## Unconventional myosin-VI (MYO6) in Homo sapiens [Q9UM54] (entries 1 to 227 of 909)

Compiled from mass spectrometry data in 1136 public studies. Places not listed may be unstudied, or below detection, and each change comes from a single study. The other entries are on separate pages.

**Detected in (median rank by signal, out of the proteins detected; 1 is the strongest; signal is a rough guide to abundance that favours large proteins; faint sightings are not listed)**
NCI-H1568 cells — #99 of 7200 (1 study)
prostate tumor xenograft — #62 of 1500 (1 study)
luminal progenitor cells — #140 of 5800 (1 study)
iPSC-derived neuronal cells — #170 of 7600 (1 study)
MCF7 and T47D cells — #170 of 7400 (1 study)
kidney tubulointerstitium — #160 of 6800 (1 study)
endothelial cells — #130 of 4300 (1 study)
MKN45 cells — #110 of 2400 (1 study)
MDA-MB-468 cells — #160 of 5600 (5 studies, 110 to 570)
urothelial tumoroids — #140 of 3800 (1 study)
MKN cells — #120 of 2200 (1 study)
LNCaP AI cells — #240 of 6700 (1 study)
kidney tubular epithelial cells — #280 of 9200 (1 study)
urothelial tumor cells — #190 of 3700 (1 study)
organotypic epidermis — #260 of 6700 (1 study)
VCaP cells — #260 of 6300 (2 studies, 73 to 440)
bone marrow-derived mesenchymal stromal cells — #86 of 650 (1 study)
NCI-H929 cells — #320 of 8500 (1 study)
D283 Med cells — #360 of 9600 (1 study)
LM2 cells — #320 of 7400 (1 study)
iPSC-derived neural cells — #350 of 8300 (1 study)
RC-K8 cells — #350 of 7800 (1 study)
low-grade serous ovarian cancer cells — #240 of 3400 (1 study)
Hep3B2.1-7 cells — #330 of 6600 (1 study)
lentoid bodies — #390 of 8700 (1 study)
craniopharyngioma — #260 of 3600 (1 study)
mammary xenograft tumor (Homo sapiens with Mus musculus) — #400 of 8100 (1 study)
LNCaP cells — #320 of 5000 (8 studies, middle half 55 to 530)
Calu-3 cells (Homo sapiens with Severe acute respiratory syndrome coronavirus 2) — #400 of 7400 (4 studies, 79 to 910)
JJN-3 cells — #430 of 8400 (1 study)
Calu-3 cells — #410 of 7400 (2 studies, 150 to 660)
Panc 10.05 cells — #360 of 5500 (1 study)
MDA-MB-231-LM2 cells — #360 of 5600 (1 study)
osteoblasts — #420 of 7100 (1 study)
SNU-423 cells — #400 of 6600 (1 study)
Ishikawa cells — #410 of 6800 (1 study)
WaGa cells (Homo sapiens with Merkel cell polyomavirus) — #320 of 4200 (1 study)
oocytes — #230 of 1900 (1 study)
tumor — #420 of 6200 (1 study)
valve interstitial cells — #460 of 7600 (1 study)
fibroblasts (Homo sapiens with Murine respirovirus) — #470 of 7300 (1 study)
lens — #170 of 980 (1 study)
KYSE-270 cells — #510 of 8300 (1 study)
MKL-1 cells (Homo sapiens with Merkel cell polyomavirus) — #350 of 3900 (1 study)
mesangial cells — #470 of 6800 (1 study)
PeTa cells — #350 of 3700 (1 study)
pancreatic duct-like organoids — #410 of 5200 (2 studies, 380 to 440)
MEL202 R625G-DEG cells — #510 of 7900 (1 study)
cervical squamous cell carcinoma cells — #460 of 6300 (1 study)
bronchial epithelial cells (Homo sapiens with Severe acute respiratory syndrome coronavirus 2) — #430 of 5400 (1 study)
synovial membrane — #490 of 7000 (1 study)
embryoid bodies — #500 of 7200 (1 study)
kidney tubules — #420 of 5000 (1 study)
iPSC-derived retinal pigment epithelium — #520 of 7600 (1 study)
bronchial epithelial cells (Homo sapiens with Severe acute respiratory syndrome-related coronavirus) — #450 of 5400 (1 study)
testis — #390 of 3900 (2 studies, 370 to 410)
fibroblasts (Homo sapiens with Human betaherpesvirus 5) — #520 of 6900 (1 study)
dermal lymphatic endothelial cells — #430 of 4600 (1 study)
Huh7 cells (Homo sapiens with MERS coronavirus) — #530 of 6900 (1 study)
nasal epithelium ALI culture — #430 of 4300 (1 study)
pancreatic tumor epithelium — #370 of 3200 (1 study)
fibroblasts (Homo sapiens with human cytomegalovirus) — #540 of 6600 (1 study)
Huh7 cells (Homo sapiens with SARS coronavirus) — #540 of 6500 (1 study)
intestinal epithelial cell monolayers — #490 of 5500 (1 study)
intestinal organoid monolayers (Homo sapiens with microbial community) — #540 of 6300 (1 study)
HCCLM3 cells — #520 of 5800 (1 study)
enteroids — #560 of 6300 (1 study)
low-grade serous ovarian carcinoma cell lines — #530 of 5500 (1 study)
RERF-LC-KJ cells — #410 of 3300 (1 study)
SCaBER cells — #530 of 5400 (1 study)
TIG-3 cells — #590 of 6700 (1 study)
nasal mucosa — #450 of 4000 (1 study)
liver sinusoidal endothelial cells — #600 of 6800 (1 study)
nasal epithelium ALI culture (Homo sapiens with Severe acute respiratory syndrome coronavirus 2) — #480 of 4300 (1 study)
GP2d cells — #570 of 6200 (1 study)
prefrontal cortex — #680 of 8500 (1 study)
HFFF-TERT fibroblasts (Homo sapiens with Human betaherpesvirus 5) — #620 of 7000 (2 studies, 590 to 650)
SU.86.86 cells — #660 of 7900 (1 study)
retinal pigment epithelium — #630 of 7100 (1 study)
liver spheroids — #580 of 5900 (1 study)
Caco-2 cells (Homo sapiens with Severe acute respiratory syndrome coronavirus 2) — #540 of 5100 (4 studies, 130 to 2500)
ABC-1 cells — #440 of 3300 (1 study)
iPSC-derived cardioids — #520 of 4600 (1 study)
HaCaT cells (Homo sapiens with Human alphaherpesvirus 1) — #590 of 5800 (1 study)
pancreatic neuroendocrine neoplasm — #650 of 7000 (1 study)
pancreatic stroma — #570 of 5300 (1 study)
endothelial colony forming cells — #720 of 8300 (1 study)
HFFF2 cells (Homo sapiens with Human betaherpesvirus 5) — #650 of 6800 (1 study)
proximal tubular epithelial cells — #630 of 6400 (1 study)
osteosarcoma cells — #670 of 7100 (1 study)
ileum — #480 of 3500 (1 study)
TT cells — #730 of 8100 (1 study)
small intestine epithelium — #240 of 890 (1 study)
retina — #520 of 4100 (2 studies, 190 to 860)
ovarian carcinoma — #540 of 4400 (1 study)
giant cell tumor of bone cells — #690 of 7000 (1 study)
THP-1 macrophages (Homo sapiens with Vaccinia virus) — #700 of 7200 (1 study)
CHP-212 cells — #360 of 1900 (1 study)
cancer cell lines — #680 of 6600 (1 study)
OKF6/TERT1 cells — #550 of 4100 (1 study)
Caco-2 cells — #610 of 4900 (6 studies, 240 to 2300)
BxPC-3 cells — #510 of 3300 (3 studies, 500 to 1100)
hESC-derived organoids — #750 of 7200 (1 study)
patient-derived tumoroids — #730 of 6600 (1 study)
stem cell-derived cerebral organoids — #670 of 5600 (1 study)
hepatic stellate cells — #720 of 6400 (1 study)
soleus muscle — #680 of 5800 (1 study)
293T cells (Homo sapiens with Severe acute respiratory syndrome coronavirus 2) — #780 of 7600 (1 study)
hTERT RPE-1 cells — #770 of 7100 (3 studies, 260 to 1300)
BT-474 cells — #720 of 5800 (4 studies, 140 to 1800)
gastric cancer cell lines — #810 of 7500 (1 study)
DLD-1 cells — #590 of 3800 (9 studies, middle half 520 to 1300)
bronchial epithelial cells — #640 of 4600 (2 studies, 560 to 730)
kidney — #530 of 3000 (7 studies, 130 to 1200)
HLE-B3 cells — #670 of 4600 (1 study)
HFFF2 cells — #810 of 6700 (1 study)
RT-112 cells — #500 of 2600 (1 study)
honeycomb cyst airway — #590 of 3500 (1 study)
OVSAHO cells — #710 of 5000 (1 study)
HT-29 cells — #850 of 7100 (6 studies, 65 to 1800)
astrocytes — #760 of 5600 (1 study)
GSC456 glioblastoma stem cells — #850 of 7000 (1 study)
HaCaT cells — #710 of 4900 (6 studies, 580 to 1900)
KBM-7 cells — #880 of 7500 (1 study)
pericytes — #820 of 6500 (1 study)
1321N1 cells — #1100 of 11000 (1 study)
MM.1S cells — #760 of 5400 (7 studies, 120 to 1300)
synovial fibroblasts — #800 of 6000 (1 study)
LS180 cells — #1100 of 11000 (1 study)
H441 cells — #920 of 7600 (3 studies, 670 to 1100)
SD-1 cells — #800 of 5700 (1 study)
OE33 cells — #730 of 4600 (2 studies, 590 to 870)
OECM-1 cells — #880 of 6700 (1 study)
coronary artery smooth muscle cells — #690 of 4000 (1 study)
HCT116 cells — #800 of 5400 (32 studies, middle half 650 to 1500)
colorectal cancer organoids — #860 of 6200 (3 studies, 300 to 1800)
breast tumor — #670 of 3700 (8 studies, middle half 540 to 1200)
prostate cancer organoids — #940 of 7100 (1 study)
2-cell embryo — #880 of 6100 (1 study)
astrocytes (Homo sapiens with Severe acute respiratory syndrome coronavirus 2) — #840 of 5600 (1 study)
THP-1 cells (Homo sapiens with Mycobacterium marinum) — #630 of 3100 (1 study)
cortical organoids — #800 of 4900 (4 studies, 380 to 1000)
Hs 578T cells — #870 of 5600 (2 studies, 690 to 1000)
blood outgrowth endothelial cells — #1100 of 8300 (1 study)
astrocytes (Homo sapiens with Human immunodeficiency virus 1 with Severe acute respiratory syndrome coronavirus 2) — #870 of 5600 (1 study)
cancer-associated fibroblasts — #950 of 6700 (2 studies, 600 to 1300)
GAMG cells — #980 of 7000 (2 studies, 530 to 1400)
internal thoracic artery endothelial cells — #650 of 3000 (1 study)
iPSC-derived cardiac cells — #980 of 6800 (1 study)
HFFF-TERT fibroblasts (Homo sapiens with human cytomegalovirus) — #900 of 5800 (1 study)
trophoblast stem cells — #860 of 5200 (2 studies, 250 to 1500)
anus — #610 of 2600 (1 study)
THP-1 macrophages — #850 of 4800 (8 studies, middle half 750 to 980)
tubulointerstitium — #440 of 1300 (1 study)
bone marrow stromal stem cells — #740 of 3700 (1 study)
cultured cancer cells — #1100 of 8300 (1 study)
kidney organoids — #760 of 3800 (2 studies, 440 to 1100)
hepatic progenitor cells — #720 of 3400 (1 study)
NCI-H660 cells — #1200 of 9500 (1 study)
cerebral organoids — #980 of 6100 (7 studies, 350 to 1500)
Expi293F cells — #730 of 3400 (1 study)
Huh1 cells — #970 of 5900 (2 studies, 380 to 1600)
pancreatic islets — #870 of 4700 (3 studies, 590 to 1600)
pleura — #950 of 5500 (1 study)
MCF-7 cells — #870 of 4600 (32 studies, middle half 460 to 1300)
BT-20 cells — #1000 of 6000 (2 studies, 110 to 1900)
epithelium overlying fibroblastic foci — #650 of 2500 (1 study)
germinal vesicle oocytes — #1000 of 6000 (1 study)
A-498 cells — #1100 of 7400 (1 study)
Flp-In 293 cells — #1100 of 7700 (1 study)
spleen — #740 of 3200 (1 study)
placenta barrier model — #1100 of 7000 (1 study)
cultured breast cell line — #1100 of 6900 (1 study)
NCI-H1975 cells — #730 of 3000 (1 study)
glomerulus — #570 of 1800 (4 studies, 380 to 2000)
HEK293 Flp-In cells — #1200 of 8400 (1 study)
iPSC-derived myoblasts — #1000 of 5700 (1 study)
kidney cortex — #930 of 4600 (2 studies, 140 to 1700)
metastatic tumor — #620 of 2100 (1 study)
pericytes (Homo sapiens with Human immunodeficiency virus 1 with Severe acute respiratory syndrome coronavirus 2) — #1100 of 6500 (1 study)
293T cells — #1000 of 5400 (2 studies, 780 to 1300)
limbal epithelial stem cells — #900 of 4100 (1 study)
MDA-MB-415 cells — #890 of 4000 (1 study)
glioblastoma cells — #1100 of 6400 (5 studies, 800 to 2200)
pericytes (Homo sapiens with Severe acute respiratory syndrome coronavirus 2) — #1100 of 6500 (1 study)
HT-1080 cells — #1200 of 6600 (4 studies, 810 to 3500)
1BR3-hTERT cells — #1200 of 7400 (1 study)
SW1463 cells — #1300 of 8600 (1 study)
skin organoid epidermis — #1200 of 7100 (1 study)
HUVEC — #1100 of 6000 (7 studies, 440 to 2000)
A549-hACE2 cells (Homo sapiens with Severe acute respiratory syndrome coronavirus 2) — #1200 of 6700 (1 study)
SK-OV-3 cells — #960 of 4400 (4 studies, 670 to 1300)
podocytes — #750 of 2700 (2 studies, 720 to 770)
ARPE-19 cells — #1200 of 6600 (2 studies, 330 to 2000)
iPSC-derived astrocytes (Homo sapiens with JC polyomavirus) — #1300 of 7600 (1 study)
A549-hACE2 cells — #1200 of 6700 (1 study)
brain — #1000 of 5100 (3 studies, 1000 to 2400)
ileal surface epithelium — #480 of 1100 (1 study)
HPAC cells — #720 of 2400 (3 studies, 390 to 840)
Flp-In T-REx 293 cells — #1300 of 8300 (1 study)
myoblasts — #860 of 3400 (1 study)
pancreatic β-like cell spheroids — #720 of 2400 (1 study)
HFFF-TERT fibroblasts — #1200 of 6900 (2 studies, 530 to 1900)
22Rv1 cells — #1100 of 5100 (9 studies, middle half 410 to 1900)
Tig120 fibroblasts — #880 of 3500 (1 study)
dermal microvascular endothelial cells — #1200 of 6700 (2 studies, 250 to 2200)
KM12L4a cells — #1100 of 5600 (1 study)
esophagus — #870 of 3400 (5 studies, 250 to 2000)
induced neurons — #1200 of 6700 (4 studies, 480 to 2200)
ocular surface — #600 of 1600 (1 study)
aortic endothelial cells — #1200 of 6100 (2 studies, 500 to 1900)
pancreatic tumor — #1100 of 5100 (4 studies, 640 to 1400)
CHLA-266 cells — #800 of 2700 (1 study)
SKOV3-IP1 cells — #1200 of 6300 (1 study)
bone marrow mesenchymal stem cells — #1100 of 5500 (2 studies, 900 to 1400)
jejunal enterocytes — #1200 of 6200 (1 study)
myoblasts (Homo sapiens with Zika virus) — #880 of 3300 (1 study)
3D intestinal model — #500 of 1100 (1 study)
SK-MEL-28 cells — #1600 of 11000 (1 study)
PNT1A cells — #1100 of 5300 (1 study)
HFF-1 cells (Homo sapiens with Human betaherpesvirus 5) — #1100 of 5100 (1 study)
HFFF-TERT fibroblasts (Homo sapiens with Vaccinia virus) — #1300 of 6900 (2 studies, 560 to 2000)
MDA-MB-231 cells — #1100 of 4700 (33 studies, middle half 500 to 1600)
Huh7 cells — #1300 of 7300 (10 studies, middle half 890 to 2100)
ovarian tumor — #1300 of 7300 (3 studies, 520 to 2600)
HEK293 cells — #1200 of 6000 (45 studies, middle half 860 to 1900)
Panc-1 cells — #1200 of 5600 (8 studies, middle half 780 to 1500)